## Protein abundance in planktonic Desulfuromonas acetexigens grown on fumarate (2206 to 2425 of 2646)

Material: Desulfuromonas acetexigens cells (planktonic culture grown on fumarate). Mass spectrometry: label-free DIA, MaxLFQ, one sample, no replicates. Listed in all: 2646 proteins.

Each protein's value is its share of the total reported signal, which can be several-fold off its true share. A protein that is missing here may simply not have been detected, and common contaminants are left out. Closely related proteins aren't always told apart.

  FL622_03730 DUF2835 family protein [A0A550JJ17]  15 ppm
  FL622_08995 Uncharacterized protein [A0A550JFG2]  15 ppm
  FL622_13930 Glycosyl transferase [A0A550J8C6]  15 ppm
  FL622_13775 Antitoxin [A0A550J893]  14 ppm
  FL622_10700 DoxX family protein [A0A550JBC6]  14 ppm
  FL622_02565 PTS system mannose/fructose/sorbose family transporter subunit IID [A0A550JLI8]  14 ppm
  FL622_13945 NUDIX hydrolase [A0A550J824]  14 ppm
  FL622_13250 Translocation/assembly module TamB [A0A550J8U1]  14 ppm
  flgC Flagellar basal-body rod protein FlgC [A0A550JIP5]  14 ppm
  FL622_13070 Type II secretion system protein [A0A550J8L9]  14 ppm
  thiE Thiamine-phosphate synthase [A0A550JAK0]  14 ppm
  FL622_07490 LamG domain-containing protein [A0A550JGT7]  14 ppm
  FL622_15855 Heterodisulfide reductase subunit B [A0A550J5W3]  14 ppm
  FL622_07245 Radical SAM protein [A0A550JGM9]  14 ppm
  FL622_14850 DUF3343 domain-containing protein [A0A550J6V7]  14 ppm
  FL622_03170 Flagellar basal body protein [A0A550JIQ3]  14 ppm
  vapC Ribonuclease VapC [A0A550JJI5]  14 ppm
  FL622_15370 Rhomboid family intramembrane serine protease [A0A550J6E8]  14 ppm
  FL622_15885 Putative mRNA interferase YoeB [A0A550J5X6]  14 ppm
  FL622_15380 NAD-dependent deacetylase [A0A550J6D8]  14 ppm
  FL622_14005 Toxin HicA [A0A550J790]  14 ppm
  FL622_11395 DUF721 domain-containing protein [A0A550JAS8]  14 ppm
  FL622_12625 Ferrous iron transport protein A [A0A550J931]  14 ppm
  FL622_14755 PASTA domain-containing protein [A0A550J6T5]  14 ppm
  aroQ 3-dehydroquinate dehydratase [A0A550JLS4]  14 ppm
  ric Iron-sulfur cluster repair di-iron protein [A0A550J5B4]  14 ppm
  FL622_08050 AbrB/MazE/SpoVT family DNA-binding domain-containing protein [A0A550JEX3]  14 ppm
  FL622_13065 Prepilin-type N-terminal cleavage/methylation domain-containing protein [A0A550J8M1]  14 ppm
  FL622_00010 Uncharacterized protein [A0A550JK89]  14 ppm
  FL622_15000 DUF3524 domain-containing protein [A0A550J6S0]  14 ppm
  FL622_14060 Transcriptional regulator [A0A550J7H8]  14 ppm
  trmD tRNA (guanine-N(1)-)-methyltransferase [A0A550J6V5]  14 ppm
  FL622_12925 Sigma-54-dependent Fis family transcriptional regulator [A0A550J887]  14 ppm
  fliS Flagellar secretion chaperone FliS [A0A550JGR8]  14 ppm
  FL622_00570 Recombinase [A0A550JLP9]  14 ppm
  FL622_00125 Tetratricopeptide repeat protein [A0A550JKA4]  14 ppm
  FL622_11910 Nitroreductase [A0A550JAV3]  14 ppm
  FL622_13515 Uncharacterized protein [A0A550J7S8]  14 ppm
  FL622_07645 Ferritin [A0A550JGY0]  14 ppm
  FL622_15880 Heterodisulfide reductase subunit F [A0A550J5S4]  13 ppm
  cobJ Precorrin-3B C(17)-methyltransferase [A0A550J3V7]  13 ppm
  tmcAL tRNA(Met) cytidine acetate ligase [A0A550J923]  13 ppm
  FL622_10540 HD domain-containing protein [A0A550JBI3]  13 ppm
  nfo Probable endonuclease 4 [A0A550JF28]  13 ppm
  FL622_01800 Efflux RND transporter permease subunit [A0A550JL66]  13 ppm
  FL622_01735 Uncharacterized protein [A0A550JL63]  13 ppm
  FL622_05645 Phage tail protein [A0A550JHH6]  13 ppm
  FL622_01820 ChaN family lipoprotein [A0A550JL57]  13 ppm
  FL622_12420 DUF6680 domain-containing protein [A0A550J8Z1]  13 ppm
  FL622_11685 Response regulator [A0A550JAN4]  13 ppm
  FL622_16180 Cation transporter [A0A550J5K7]  13 ppm
  FL622_05540 Cytochrome C [A0A550JHZ5]  13 ppm
  FL622_11250 PAS domain-containing protein [A0A550JBP9]  13 ppm
  FL622_07925 Uncharacterized protein [A0A550JEV0]  13 ppm
  FL622_12890 Type II toxin-antitoxin system RelE/ParE family toxin [A0A550J991]  13 ppm
  FL622_03280 GAF domain-containing protein [A0A550JIT1]  13 ppm
  FL622_06720 Tautomerase [A0A550JGD9]  13 ppm
  FL622_06605 5'-deoxynucleotidase [A0A550JGA7]  13 ppm
  FL622_09740 Acyloxyacyl hydrolase [A0A550JDA5]  13 ppm
  FL622_04030 HNH endonuclease [A0A550JJ78]  13 ppm
  FL622_14025 LexA family transcriptional regulator [A0A550J794]  13 ppm
  FL622_15520 YeeE/YedE family protein [A0A550J644]  13 ppm
  FL622_05735 DEAD/DEAH box helicase [A0A550JHJ4]  13 ppm
  FL622_12305 DUF2157 domain-containing protein [A0A550J8W7]  13 ppm
  sbcD Nuclease SbcCD subunit D [A0A550J949]  13 ppm
  FL622_04050 Flagellar hook-length control protein FliK [A0A550JJA9]  13 ppm
  FL622_00165 HAD family phosphatase [A0A550JK84]  13 ppm
  FL622_15795 Methyltransferase [A0A550J653]  13 ppm
  FL622_16950 Sirohydrochlorin cobaltochelatase [A0A550J3N1]  13 ppm
  FL622_03295 YbfB/YjiJ family MFS transporter [A0A550JIS8]  13 ppm
  FL622_05035 Mercuric reductase [A0A550JH56]  13 ppm
  FL622_05245 Phosphatase PAP2 family protein [A0A550JHD4]  12 ppm
  FL622_13575 Extracellular solute-binding protein [A0A550J7U3]  12 ppm
  FL622_16395 Peptidyl-prolyl cis-trans isomerase [A0A550J5B2]  12 ppm
  FL622_05510 U32 family peptidase [A0A550JHH9]  12 ppm
  FL622_15715 Sugar phosphate isomerase/epimerase [A0A550J5T8]  12 ppm
  FL622_03305 Pilus assembly protein [A0A550JIT4]  12 ppm
  msrB Peptide methionine sulfoxide reductase MsrB [A0A550J9C8]  12 ppm
  FL622_11100 Antitoxin [A0A550JBS5]  12 ppm
  FL622_07265 Thiamine pyrophosphate enzyme N-terminal TPP-binding domain-containing protein [A0A550JGM7]  12 ppm
  FL622_16970 Ankyrin repeat domain-containing protein [A0A550J3J6]  12 ppm
  FL622_09500 Deoxyribodipyrimidine photolyase [A0A550JD66]  12 ppm
  FL622_02045 Thioredoxin domain-containing protein [A0A550JL94]  12 ppm
  dinB DNA polymerase IV [A0A550J932]  12 ppm
  FL622_05135 Restriction endonuclease [A0A550JHV2]  12 ppm
  FL622_16405 Penicillin-binding protein activator LpoB [A0A550J5C0]  12 ppm
  FL622_13540 Cytochrome-c peroxidase [A0A550J7T3]  12 ppm
  FL622_02840 ABC transporter permease [A0A550JLT1]  12 ppm
  FL622_08820 Acyl-CoA thioesterase [A0A550JFA8]  12 ppm
  thiH 2-iminoacetate synthase ThiH [A0A550JAJ0]  12 ppm
  bioF 8-amino-7-oxononanoate synthase [A0A550J882]  12 ppm
  FL622_07500 Phosphatidylserine/phosphatidylglycerophosphate/ cardiolipin synthase family protein [A0A550JGV9]  12 ppm
  FL622_11665 Response regulator [A0A550JB06]  12 ppm
  FL622_10910 Uncharacterized protein [A0A550JBS4]  12 ppm
  FL622_11990 4Fe-4S dicluster domain-containing protein [A0A550JAX3]  12 ppm
  FL622_07055 ABC transporter substrate-binding protein [A0A550JGI9]  12 ppm
  FL622_04075 MtrB/PioB family outer membrane beta-barrel protein [A0A550JJ96]  12 ppm
  FL622_15140 YaeQ family protein [A0A550J6F5]  12 ppm
  FL622_05925 NAD(P)/FAD-dependent oxidoreductase [A0A550JHL9]  12 ppm
  FL622_08540 Uncharacterized protein [A0A550JF63]  12 ppm
  FL622_04930 SPASM domain-containing protein [A0A550JH57]  12 ppm
  FL622_00760 AAA family ATPase [A0A550JKJ5]  12 ppm
  FL622_15490 Trimeric intracellular cation channel family protein [A0A550J662]  12 ppm
  FL622_07580 Type II secretion system protein [A0A550JGT0]  12 ppm
  FL622_09185 TolC family protein [A0A550JFH4]  11 ppm
  FL622_05580 BIG2 domain-containing protein [A0A550JHG5]  11 ppm
  FL622_11725 DNA-binding protein [A0A550JAK8]  11 ppm
  srkA Stress response kinase A [A0A550JJ86]  11 ppm
  cysD Sulfate adenylyltransferase subunit 2 [A0A550JJ47]  11 ppm
  FL622_07685 Type II secretion system protein K [A0A550JGW6]  11 ppm
  glpK Glycerol kinase [A0A550JAG0]  11 ppm
  FL622_02420 Uncharacterized protein [A0A550JLH1]  11 ppm
  FL622_07305 Nucleotidyltransferase domain-containing protein [A0A550JGP6]  11 ppm
  FL622_12730 F0F1 ATP synthase subunit gamma [A0A550J952]  11 ppm
  FL622_02250 DUF2336 domain-containing protein [A0A550JLD4]  11 ppm
  FL622_09870 ABC transporter permease [A0A550JDC7]  11 ppm
  FL622_11970 Alkaline phosphatase family protein [A0A550JAV8]  11 ppm
  FL622_16410 TIGR03016 family PEP-CTERM system-associated outer membrane protein [A0A550J5C7]  11 ppm
  FL622_06735 TVP38/TMEM64 family protein [A0A550JGE1]  11 ppm
  FL622_16185 YifB family Mg chelatase-like AAA ATPase [A0A550J5L5]  11 ppm
  FL622_16510 Helix-turn-helix domain-containing protein [A0A550J598]  11 ppm
  FL622_07485 PhnD/SsuA/transferrin family substrate-binding protein [A0A550JGS8]  11 ppm
  mtgA Biosynthetic peptidoglycan transglycosylase [A0A550J6K4]  11 ppm
  FL622_12320 ABC transporter substrate-binding protein [A0A550J8X6]  11 ppm
  FL622_03690 Cold-shock protein [A0A550JJ11]  11 ppm
  FL622_11585 Type II toxin-antitoxin system HipA family toxin [A0A550JAH9]  11 ppm
  FL622_05880 Sugar transferase [A0A550JHY9]  11 ppm
  FL622_06730 DUF1778 domain-containing protein [A0A550JGC6]  11 ppm
  FL622_16285 Hydrogenase [A0A550J5C6]  11 ppm
  nfi Endonuclease V [A0A550J610]  11 ppm
  FL622_10430 DUF4405 domain-containing protein [A0A550JBG5]  11 ppm
  FL622_10665 HEAT repeat domain-containing protein [A0A550JBL4]  11 ppm
  FL622_12885 Putative addiction module antidote protein [A0A550J978]  11 ppm
  FL622_12410 Type II toxin-antitoxin system VapC family toxin [A0A550J8Y9]  11 ppm
  FL622_13765 Uncharacterized protein [A0A550J7Y4]  11 ppm
  FL622_08315 MBL fold metallo-hydrolase [A0A550JEZ3]  11 ppm
  FL622_08145 protein-glutamate O-methyltransferase [A0A550JEW2]  11 ppm
  FL622_10650 HAMP domain-containing protein [A0A550JBB6]  11 ppm
  FL622_14640 PilZ domain-containing protein [A0A550J6Y8]  11 ppm
  gmhB D,D-heptose 1,7-bisphosphate phosphatase [A0A550JHP8]  11 ppm
  FL622_09865 ABC transporter permease [A0A550JDB9]  10 ppm
  FL622_05485 Isoprenylcysteine carboxylmethyltransferase family protein [A0A550JHF0]  10 ppm
  hrpB ATP-dependent helicase HrpB [A0A550JDA2]  10 ppm
  FL622_04125 Response regulator [A0A550JJA3]  10 ppm
  FL622_05655 Phage tail sheath family protein [A0A550JHI1]  10 ppm
  brxF BREX-3 system P-loop-containing protein BrxF [A0A550J5A7]  10 ppm
  FL622_09515 Energy-coupling factor transporter transmembrane protein EcfT [A0A550JD31]  10 ppm
  FL622_05325 Glycoside hydrolase family 2 catalytic domain-containing protein [A0A550JHC0]  10 ppm
  FL622_12825 Cytochrome C [A0A550J994]  10 ppm
  FL622_11515 EF-P lysine aminoacylase GenX [A0A550JAK7]  10 ppm
  FL622_16315 Glycosyltransferase [A0A550J5B6]  10 ppm
  FL622_15455 ABC transporter substrate-binding protein [A0A550J607]  10 ppm
  FL622_04175 AbrB/MazE/SpoVT family DNA-binding domain-containing protein [A0A550JJB2]  10 ppm
  acpP Acyl carrier protein [A0A550JFA5]  10 ppm
  FL622_07690 Type II secretion system protein J [A0A550JGX3]  10 ppm
  FL622_01430 DUF1858 domain-containing protein [A0A550JKX8]  10 ppm
  FL622_08190 Sulfurtransferase TusA family protein [A0A550JEY6]  10 ppm
  FL622_13985 Nucleotidyl transferase AbiEii/AbiGii toxin family protein [A0A550J778]  10 ppm
  FL622_10010 Putative addiction module antidote protein [A0A550JDE2]  9.9 ppm
  FL622_12425 Trypsin-like serine protease [A0A550J8Z5]  9.9 ppm
  FL622_11740 histidine kinase [A0A550JAX1]  9.9 ppm
  FL622_12780 Uncharacterized protein [A0A550J964]  9.9 ppm
  FL622_08845 DUF5320 domain-containing protein [A0A550JFC8]  9.9 ppm
  FL622_09155 TatD family deoxyribonuclease [A0A550JFJ1]  9.9 ppm
  FL622_07270 Thiamine pyrophosphate enzyme TPP-binding domain-containing protein [A0A550JGP9]  9.8 ppm
  FL622_01575 Tetratricopeptide repeat protein [A0A550JKZ7]  9.8 ppm
  sulP Sulfate permease [A0A550JJK3]  9.8 ppm
  FL622_07320 Flagellar protein FlaG [A0A550JGN5]  9.8 ppm
  FL622_11290 Iron-sulfur cluster assembly scaffold protein [A0A550JC40]  9.7 ppm
  FL622_04605 Type II toxin-antitoxin system RelE/ParE family toxin [A0A550JJH4]  9.7 ppm
  FL622_05730 SWIM-type domain-containing protein [A0A550JHL4]  9.7 ppm
  FL622_08330 HIT family protein [A0A550JEY9]  9.7 ppm
  FL622_00380 Arginyltransferase [A0A550JKC9]  9.7 ppm
  lipA Lipoyl synthase [A0A550JJ60]  9.6 ppm
  FL622_13785 Uncharacterized protein [A0A550J7X8]  9.6 ppm
  FL622_01785 PaaI family thioesterase [A0A550JL37]  9.6 ppm
  FL622_09150 tRNA threonylcarbamoyladenosine dehydratase [A0A550JFH3]  9.6 ppm
  FL622_15790 YwbE family protein [A0A550J5Z8]  9.5 ppm
  FL622_08615 Molybdopterin oxidoreductase family protein [A0A550JF76]  9.5 ppm
  FL622_00155 dITP/XTP pyrophosphatase [A0A550JK80]  9.4 ppm
  FL622_00820 Cupin fold metalloprotein, WbuC family [A0A550JKL7]  9.4 ppm
  FL622_09860 Outer membrane lipoprotein-sorting protein [A0A550JDC2]  9.2 ppm
  FL622_01815 M1 family peptidase [A0A550JL70]  9.2 ppm
  FL622_16365 EAL domain-containing protein [A0A550J5J5]  9.2 ppm
  flhB Flagellar biosynthetic protein FlhB [A0A550JIR1]  9.2 ppm
  rtcB tRNA-splicing ligase RtcB [A0A550J527]  9.2 ppm
  mazG Nucleoside triphosphate pyrophosphohydrolase [A0A550JHF2]  9.2 ppm
  FL622_16350 4-vinyl reductase [A0A550J5E0]  9.2 ppm
  FL622_14605 Diguanylate cyclase [A0A550J6Q3]  9.1 ppm
  FL622_02575 PTS sugar transporter subunit IIB [A0A550JLK1]  9.1 ppm
  FL622_09750 Aminotransferase [A0A550JDA0]  9.1 ppm
  tdh L-threonine 3-dehydrogenase [A0A550J5W5]  9.1 ppm
  FL622_05085 Site-specific integrase [A0A550JH66]  9.1 ppm
  cobM Precorrin-4 C(11)-methyltransferase [A0A550J3I3]  9 ppm
  FL622_15690 Cytochrome c [A0A550J5Y8]  9 ppm
  FL622_08545 Beta-ketoacyl synthase [A0A550JFM0]  9 ppm
  FL622_04620 Type II toxin-antitoxin system VapC family toxin [A0A550JJM4]  8.9 ppm
  FL622_15730 Alpha/beta fold hydrolase [A0A550J5S5]  8.9 ppm
  FL622_07110 STAS domain-containing protein [A0A550JGJ5]  8.9 ppm
  aat Leucyl/phenylalanyl-tRNA--protein transferase [A0A550J8Y5]  8.9 ppm
  FL622_11415 Permease [A0A550JAL3]  8.8 ppm
  FL622_16885 Type II toxin-antitoxin system ParD family antitoxin [A0A550J3R9]  8.8 ppm
  FL622_05330 MarR family transcriptional regulator [A0A550JHC1]  8.8 ppm
  FL622_10785 BlaI/MecI/CopY family transcriptional regulator [A0A550JBD7]  8.8 ppm
  arsB ACR3 family arsenite efflux transporter [A0A550JH76]  8.7 ppm
  ttcA tRNA-cytidine(32) 2-sulfurtransferase [A0A550JIT2]  8.7 ppm
  cysN Sulfate adenylyltransferase subunit 1 [A0A550JJ42]  8.6 ppm
  FL622_04645 HEPN domain-containing protein [A0A550JJL6]  8.6 ppm
  FL622_16425 Uncharacterized protein [A0A550J5D0]  8.6 ppm
  FL622_02580 PTS sugar transporter subunit IIA [A0A550JLJ0]  8.5 ppm
  FL622_03560 Rubrerythrin [A0A550JIY3]  8.5 ppm
  mntP Putative manganese efflux pump MntP [A0A550JD22]  8.5 ppm
  FL622_09875 ABC transporter ATP-binding protein [A0A550JDC3]  8.4 ppm
  FL622_11745 Ferritin [A0A550JAS1]  8.4 ppm
  FL622_05550 C-type cytochrome [A0A550JHG9]  8.4 ppm
  FL622_10560 Plasmid stabilization protein [A0A550JB91]  8.4 ppm
  FL622_10945 Glycosyltransferase 2-like domain-containing protein [A0A550JBG8]  8.3 ppm
  FL622_13345 DNA internalization-related competence protein ComEC/Rec2 [A0A550J8K2]  8.3 ppm
  FL622_16740 Uncharacterized protein [A0A550J3T8]  8.3 ppm
  rimI [Ribosomal protein S18]-alanine N-acetyltransferase [A0A550JKR3]  8.3 ppm